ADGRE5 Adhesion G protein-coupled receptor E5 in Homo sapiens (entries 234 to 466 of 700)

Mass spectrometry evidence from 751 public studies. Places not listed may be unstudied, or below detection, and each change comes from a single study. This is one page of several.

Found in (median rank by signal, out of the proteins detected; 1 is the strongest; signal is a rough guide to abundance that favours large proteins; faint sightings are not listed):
- metastatic pancreatic ductal adenocarcinoma tumor: rank 2700 of 7000 (1 study)
- OCI-AML3 cells: rank 2200 of 4300 (3 studies, 990 to 2300)
- ME-1 cells: rank 2500 of 5800 (1 study)
- colon organoids: rank 2800 of 7500 (1 study)
- Tig120 fibroblasts: rank 1900 of 3500 (1 study)
- placental villi: rank 1900 of 3200 (1 study)
- 22Rv1 cells: rank 2300 of 5000 (2 studies, 2100 to 2500)
- MIA PaCa-2 cells: rank 2600 of 6100 (9 studies, middle half 1900 to 2800)
- nasal mucosa: rank 2100 of 4000 (1 study)
- SUIT-2 cells: rank 1700 of 2500 (1 study)
- Hep3B2.1-7 cells: rank 2700 of 6600 (1 study)
- hCMEC/D3 cells: rank 2500 of 5500 (2 studies, 2000 to 3000)
- RH36 cells: rank 2200 of 4300 (1 study)
- lung tumor: rank 2500 of 5700 (4 studies, 930 to 4100)
- prostate tumor orthograft (Homo sapiens with Mus musculus): rank 1800 of 3000 (1 study)
- ERα-CALUX cells: rank 2300 of 4700 (1 study)
- HFF-1 cells (Homo sapiens with Monkeypox virus): rank 1800 of 3000 (1 study)
- MM6 cells: rank 2600 of 5900 (1 study)
- SK-MEL-147 cells: rank 3000 of 8000 (1 study)
- PL45 cells: rank 1700 of 2500 (1 study)
- naive T cells: rank 2500 of 5400 (1 study)
- skin: rank 2500 of 5200 (3 studies, 1300 to 3700)
- Hs 766T cells: rank 1800 of 2700 (1 study)
- lymphoblastoid cells: rank 2000 of 3600 (2 studies, 1800 to 2300)
- HFFF2 cells: rank 2800 of 6700 (1 study)
- lung: rank 3200 of 8800 (3 studies, 3000 to 3700)
- OCI-AML2 cells: rank 2500 of 5200 (2 studies, 2300 to 2700)
- GP2d cells: rank 2700 of 6200 (1 study)
- cervical squamous cell carcinoma cells: rank 2700 of 6300 (1 study)
- pancreatic stellate cells: rank 2200 of 4200 (1 study)
- SEM cells: rank 3100 of 8100 (1 study)
- skeletal muscle myotubes: rank 2000 of 3300 (1 study)
- pericytes: rank 2800 of 6500 (1 study)
- MRC-5 cells: rank 2400 of 4700 (2 studies)
- giant cell tumor of bone cells: rank 2900 of 7000 (1 study)
- melanoma tumor: rank 1800 of 2700 (1 study)
- bone marrow plasma cells: rank 2200 of 3900 (1 study)
- Caco-2 cells (Homo sapiens with Severe acute respiratory syndrome coronavirus 2): rank 2500 of 5200 (3 studies, 2300 to 4600)
- cholangiocytes: rank 3000 of 7500 (1 study)
- Ewing sarcoma xenograft tumors (Homo sapiens with Mus musculus): rank 2600 of 5600 (1 study)
- LS174T cells: rank 2100 of 3500 (1 study)
- colon goblet cells: rank 2900 of 6800 (1 study)
- KM12C cells: rank 2900 of 6800 (1 study)
- renal proximal tubular epithelial cells: rank 2800 of 6400 (1 study)
- renal proximal tubular epithelial cells (Homo sapiens with BK polyomavirus): rank 2800 of 6400 (1 study)
- mesenchymal stem cells: rank 3000 of 6900 (2 studies, 2500 to 3400)
- QH cells: rank 2100 of 3500 (1 study)
- iPSC-derived microglia: rank 2400 of 4300 (2 studies, 710 to 4000)
- SW1990 cells: rank 3000 of 7000 (1 study)
- HCT116 cells: rank 2800 of 5900 (24 studies, middle half 2100 to 3300)
- HPAF-II cells: rank 2200 of 3800 (2 studies, 1800 to 2600)
- PNT1A cells: rank 2700 of 5300 (1 study)
- HFF-1 cells: rank 2500 of 4700 (4 studies, 1800 to 3600)
- bone marrow mesenchymal stem cells: rank 2700 of 5500 (2 studies, 1800 to 3700)
- HSC-6 cells: rank 2100 of 3200 (1 study)
- foreskin fibroblasts: rank 2200 of 3700 (2 studies, 1300 to 3100)
- A549-ACE2 cells: rank 2900 of 6000 (2 studies, 2800 to 3000)
- MDA-MB-468 cells: rank 2900 of 6200 (4 studies, 1300 to 3900)
- patient-derived glioblastoma cells: rank 2400 of 4100 (1 study)
- transplanted colon organoids: rank 2600 of 4700 (1 study)
- osteoblasts: rank 3200 of 7100 (1 study)
- muscle-tendon tissue: rank 2100 of 3000 (1 study)
- colorectal cancer organoids: rank 3000 of 6300 (2 studies)
- cancer cell lines: rank 3100 of 6900 (2 studies, 1900 to 4400)
- NCI-H2030 cells: rank 2800 of 5600 (2 studies, 2200 to 3500)
- adrenal gland: rank 3000 of 6300 (3 studies, 2300 to 3800)
- HPNE cells: rank 2700 of 4900 (1 study)
- A549-ACE2 cells (Homo sapiens with Severe acute respiratory syndrome-related coronavirus): rank 2900 of 5700 (1 study)
- SCC-25 cells: rank 2200 of 3300 (1 study)
- A549-ACE2 cells (Homo sapiens with Severe acute respiratory syndrome coronavirus 2): rank 2900 of 6000 (2 studies, 2900 to 3000)
- BT-549 cells: rank 2600 of 4800 (1 study)
- colon: rank 2500 of 4400 (5 studies, 450 to 2600)
- WM239A cells: rank 3200 of 7200 (1 study)
- glioma stem cells: rank 3200 of 7000 (3 studies, 1900 to 3500)
- HT-1080 cells: rank 3500 of 8500 (2 studies, 3000 to 4100)
- THP-1 cells (Homo sapiens with Semliki Forest virus): rank 2700 of 4900 (1 study)
- BeWo b30 cells: rank 2200 of 3300 (1 study)
- olfactory mucosa: rank 2200 of 3300 (1 study)
- PL-21 cells: rank 2900 of 5700 (1 study)
- 143B cells: rank 2600 of 4500 (1 study)
- placenta barrier model: rank 3200 of 7000 (1 study)
- U2OS cells: rank 3100 of 6400 (15 studies, middle half 2400 to 3600)
- OE19 cells: rank 2200 of 3200 (1 study)
- A549 cells (Homo sapiens with Human adenovirus C serotype 5): rank 2900 of 5600 (1 study)
- colorectal adenoma: rank 3100 of 6300 (2 studies, 2800 to 3400)
- SW620 cells: rank 3200 of 6700 (4 studies, 2100 to 3700)
- A549 cells (Homo sapiens with Influenza A virus): rank 3700 of 8600 (3 studies, 3400 to 5800)
- CuFi-5 cells: rank 2400 of 3700 (1 study)
- BT40 cells: rank 2700 of 4600 (1 study)
- OECM-1 cells: rank 3300 of 6700 (1 study)
- NCI-H1568 cells: rank 3400 of 7200 (1 study)
- colon cancer cells: rank 3100 of 6100 (1 study)
- PEO1 cells: rank 3200 of 6300 (1 study)
- RKO cells: rank 3400 of 7000 (5 studies, 2400 to 4700)
- HCC1937 cells: rank 2600 of 4100 (1 study)
- NCI-H1650 cells: rank 2300 of 3300 (1 study)
- Capan-2 cells: rank 2500 of 3700 (2 studies, 1600 to 3300)
- cardiac fibroblasts: rank 2600 of 3900 (1 study)
- ovarian clear cell carcinoma cells: rank 3200 of 6100 (1 study)
- peripheral blood mononuclear cells: rank 3200 of 6100 (4 studies, 1700 to 3600)
- tonsil: rank 2900 of 5000 (1 study)
- NALM-6 cells: rank 3700 of 8100 (1 study)
- OVCAR-8 cells: rank 3200 of 6000 (1 study)
- OVCAR-3 cells: rank 3900 of 8700 (2 studies, 3400 to 4300)
- MM1 cells: rank 3200 of 5900 (1 study)
- Flp-In 293 cells: rank 3700 of 7700 (1 study)
- Huh7 cells: rank 3600 of 7500 (8 studies, middle half 2400 to 4500)
- LP-1 cells: rank 3800 of 8100 (1 study)
- kidney tubulointerstitium: rank 3500 of 6800 (1 study)
- KBM-7 cells: rank 3700 of 7500 (1 study)
- RS4;11 cells: rank 3200 of 5800 (1 study)
- T47D cells: rank 3100 of 5200 (2 studies, 2800 to 3300)
- 451Lu cells: rank 2700 of 4000 (1 study)
- ovarian tumor: rank 3700 of 7300 (3 studies, 3100 to 4100)
- craniopharyngioma: rank 3100 of 5300 (1 study)
- liver: rank 3000 of 4900 (9 studies, middle half 2700 to 3100)
- Burkitt lymphoma tumor: rank 3000 of 4900 (1 study)
- HAP1 cells: rank 3700 of 7100 (8 studies, middle half 3100 to 4000)
- aortic smooth muscle cells: rank 3200 of 5300 (1 study)
- VCaP cells: rank 3500 of 6300 (2 studies, 3400 to 3500)
- AC16 cells (Homo sapiens with Severe acute respiratory syndrome coronavirus 2): rank 2900 of 4400 (1 study)
- AC16 cells: rank 3500 of 6500 (2 studies, 3300 to 3800)
- PSN1 cells: rank 4200 of 8900 (1 study)
- enteroids: rank 3500 of 6300 (1 study)
- thyroid gland: rank 2900 of 4100 (2 studies, 2800 to 3000)
- breast tumor: rank 3100 of 4900 (1 study)
- N/TERT-1 keratinocytes: rank 3700 of 6900 (1 study)
- Jurkat cells: rank 3900 of 7500 (7 studies, 2800 to 4900)
- GSC456 glioblastoma stem cells: rank 3800 of 7000 (1 study)
- SKOV3-IP1 cells: rank 3600 of 6300 (1 study)
- Flp-In T-REx 293 cells: rank 4200 of 8300 (1 study)
- MCF7 cells: rank 4100 of 8000 (6 studies, 1400 to 5800)
- choroid plexus organoids: rank 3700 of 6300 (1 study)
- Calu-3 cells: rank 4000 of 7400 (2 studies)
- A549 cells: rank 4000 of 7300 (17 studies, middle half 2700 to 4300)
- trophoblast stem cells: rank 3400 of 5200 (2 studies, 2700 to 4100)
- tumor: rank 3700 of 6200 (1 study)
- Huh7 cells (Homo sapiens with MERS coronavirus): rank 3900 of 6900 (1 study)
- A549 cells (Homo sapiens with Simian adenovirus Y25 with Severe acute respiratory syndrome coronavirus 2): rank 3800 of 6400 (1 study)
- A549-hACE2 cells (Homo sapiens with Severe acute respiratory syndrome coronavirus 2): rank 3900 of 6700 (1 study)
- OV81.2 cells: rank 4000 of 7200 (1 study)
- intestinal organoid monolayers (Homo sapiens with microbial community): rank 3800 of 6300 (1 study)
- HT-29 cells: rank 4300 of 8300 (4 studies, 4100 to 4700)
- T-REx-293 cells: rank 4000 of 7100 (2 studies, 3600 to 4500)
- jejunal enteroids: rank 3900 of 6700 (1 study)
- A549-hACE2 cells: rank 4000 of 6700 (1 study)
- patient-derived tumoroids: rank 4000 of 6600 (1 study)
- Calu-3 cells (Homo sapiens with Severe acute respiratory syndrome coronavirus 2): rank 4200 of 7400 (3 studies, 4000 to 4300)
- HEK293 Flp-In cells: rank 4500 of 8400 (1 study)
- HaCaT cells: rank 4500 of 8400 (3 studies, 3800 to 4700)
- head and neck squamous cell carcinoma tumor: rank 4700 of 9200 (1 study)
- Caco-2 cells: rank 4300 of 7400 (1 study)
- HaCaT cells (Homo sapiens with Human alphaherpesvirus 1): rank 3800 of 5800 (1 study)
- left atrium: rank 3600 of 5300 (1 study)
- jejunal mucosa: rank 4000 of 6400 (1 study)
- K029A cells: rank 4100 of 6600 (1 study)
- DAOY cells: rank 3900 of 5900 (2 studies, 3100 to 4700)
- kidney tubular epithelial cells: rank 4900 of 9200 (1 study)
- A673 cells: rank 3900 of 5900 (2 studies, 3800 to 4000)
- AGS cells: rank 4100 of 6400 (2 studies, 3500 to 4700)
- OPM-2 cells: rank 4600 of 8100 (1 study)
- cultured breast cell line: rank 4300 of 6900 (1 study)
- K562 cells: rank 4500 of 7500 (9 studies, middle half 3700 to 4800)
- HEK293 cells: rank 4600 of 7500 (19 studies, middle half 3700 to 4900)
- exocrine pancreas: rank 4300 of 6700 (1 study)
- kidney cortex: rank 4200 of 6200 (1 study)
- MD55A3 cells: rank 4700 of 7700 (1 study)
- mobilized peripheral blood CD34+ cells: rank 4900 of 8300 (1 study)
- A2780 cells: rank 4700 of 7600 (2 studies, 4300 to 5100)
- MCF10A cells: rank 4600 of 7300 (4 studies, 2600 to 5200)
- melanoma: rank 4700 of 7400 (2 studies, 4400 to 4900)
- BT-474 cells: rank 4900 of 7700 (2 studies, 3500 to 6300)
- SK-MEL-2 cells: rank 4600 of 6600 (1 study)
- LNCaP cells: rank 5300 of 8800 (1 study)
- HEK293T cells: rank 4900 of 7300 (6 studies, 2700 to 5900)
- synovial membrane: rank 4700 of 7000 (1 study)
- osteosarcoma cells: rank 4800 of 7100 (1 study)
- pancreatic neuroendocrine neoplasm: rank 4800 of 7000 (1 study)
- lymphoma cell lines: rank 5500 of 9100 (1 study)
- Huh7 cells (Homo sapiens with Severe acute respiratory syndrome coronavirus 2): rank 5200 of 7600 (1 study)
- trophectoderm-like cells: rank 5900 of 8600 (1 study)
- embryoid bodies: rank 6500 of 9500 (1 study)
- induced pluripotent stem cells: rank 6600 of 9600 (1 study)

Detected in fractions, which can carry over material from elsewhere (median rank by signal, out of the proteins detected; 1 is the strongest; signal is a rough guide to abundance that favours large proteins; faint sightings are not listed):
- plasma cells, cell surface: rank 20 of 3500 (1 study)
- TOM-1 cells, cell surface: rank 20 of 2300 (1 study)
- MIA PaCa-2 cells, cell surface: rank 24 of 1300 (1 study)
- BV-173 cells, cell surface: rank 39 of 2500 (1 study)
- PANC-1 cells, cell surface: rank 37 of 1400 (1 study)
- SUP-B15 cells, cell surface: rank 51 of 2300 (1 study)
- B-ALL cell lines, cell surface: rank 31 of 750 (1 study)
- BEL-1 cells, cell surface: rank 66 of 2300 (1 study)
- HF-TERT fibroblasts, cell surface (Homo sapiens with human cytomegalovirus): rank 57 of 1700 (1 study)
- MDA-MB-231 cells, cell surface: rank 24 of 310 (2 studies, 21 to 28)
- EBV B lymphoblastoid cells, cell surface: rank 74 of 2700 (1 study)
- ARH-77 cells, cell surface: rank 71 of 2500 (1 study)
- SEM cells, cell surface: rank 77 of 2400 (1 study)
- monocytes, cell surface: rank 36 of 500 (1 study)
- KOPN-8 cells, cell surface: rank 83 of 2100 (1 study)
- pancreatic stellate cells, cell surface: rank 76 of 1800 (1 study)
- HFFF-TERT fibroblasts, cell surface: rank 83 of 1900 (2 studies, 73 to 93)
- OVCAR-8 cells, cell surface: rank 70 of 1300 (1 study)
- REH cells, cell surface: rank 95 of 2300 (1 study)
- THP-1 cells, cell surface: rank 47 of 540 (1 study)
- myeloma cell lines, cell surface: rank 66 of 850 (1 study)
- PLB-985 cells, extracellular vesicles (Homo sapiens with Aspergillus fumigatus): rank 89 of 1500 (1 study)
- RPMI 8226 cells, cell surface: rank 130 of 2900 (2 studies, 100 to 150)
- primary NK cells, extracellular vesicles: rank 100 of 1700 (1 study)
- CD138+ myeloma plasma cells, cell surface: rank 45 of 330 (1 study)
- natural killer cells, extracellular vesicles: rank 73 of 700 (1 study)
- U-87 MG cells, extracellular vesicles: rank 41 of 210 (1 study)
- myeloma plasma cells, cell surface: rank 130 of 2000 (1 study)
- BJAB cells, cell surface: rank 91 of 940 (1 study)
- PLB-985 cells, extracellular vesicles: rank 120 of 1500 (1 study)
- HaCaT cells, cell surface: rank 100 of 1100 (1 study)
- MDA-MB-231 cells, extracellular vesicles: rank 140 of 1900 (5 studies, 94 to 420)
- fibroblasts, mitochondria: rank 160 of 2300 (1 study)
- B cells, cell surface (Homo sapiens with Human gammaherpesvirus 4): rank 71 of 410 (1 study)
- AMO-1 cells, cell surface: rank 180 of 2600 (3 studies, 99 to 180)
- regulatory T cells, extracellular vesicles: rank 100 of 840 (1 study)
- C91/PL cells, virions (Homo sapiens with Human T-lymphotropic virus 1): rank 170 of 2100 (1 study)
- PANC-1 cells, extracellular vesicles: rank 190 of 2500 (1 study)
- PC-3 cells, extracellular vesicles: rank 120 of 1000 (1 study)
- Ewing sarcoma xenograft tumors, plasma membrane (Homo sapiens with Mus musculus): rank 180 of 1800 (1 study)
- B cells, cell surface: rank 81 of 380 (1 study)
- lung adenocarcinoma cell lines, membranes: rank 200 of 2200 (1 study)
- CD4+ T cells, extracellular vesicles: rank 140 of 1000 (1 study)
- MOLM-14 cells, extracellular vesicles: rank 240 of 2800 (1 study)
- cardiac progenitor cells, extracellular vesicles: rank 170 of 1300 (1 study)
- monocyte-derived macrophages, cell surface: rank 140 of 890 (1 study)
- glioma cells, extracellular vesicles: rank 160 of 980 (1 study)
- placental mesenchymal stromal cells, extracellular vesicles: rank 160 of 880 (1 study)
- HCT116 cells, membranes: rank 350 of 3800 (1 study)
- T128 cells, cell surface: rank 310 of 2800 (1 study)